Ixodes ricinus ATP synthase F1 subunit epsilon (A0A0K8RIT3)

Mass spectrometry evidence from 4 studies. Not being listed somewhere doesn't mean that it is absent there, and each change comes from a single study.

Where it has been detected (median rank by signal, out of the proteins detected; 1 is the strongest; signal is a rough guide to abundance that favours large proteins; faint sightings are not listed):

* midgut — no. 150 of 800 (3 studies, 84 to 250)
* eggs — no. 130 of 210 (1 study)

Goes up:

* midgut of adult female Ixodes ricinus ticks; 5 days of feeding vs unfed: 3.4× (n=3)
* midgut of adult female Ixodes ricinus ticks; 4 days after detachment vs unfed: 7.5× (n=3)
* midgut of adult female Ixodes ricinus ticks; 6 days after detachment vs unfed: 3.8× (n=3)
* midgut of adult female Ixodes ricinus ticks; 11 days after detachment vs unfed: 5.8× (n=3)